Uncharacterized protein (FBN2) in Gallus gallus [A0A1D5P8Q2]

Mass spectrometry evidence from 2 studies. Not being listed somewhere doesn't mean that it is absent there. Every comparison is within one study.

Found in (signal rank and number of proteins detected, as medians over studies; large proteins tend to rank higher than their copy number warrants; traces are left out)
* bursa of Fabricius (Gallus gallus with Reticuloendotheliosis virus)  rank 1600 of 5600 (1 study)

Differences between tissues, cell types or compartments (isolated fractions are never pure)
* migrasomes (collagen) vs cell body [Gallus gallus embryo cells]: 2.4x higher (n=3)
* migrasomes (trypsin) vs cell body [Gallus gallus embryo cells]: 2.1x higher (n=2)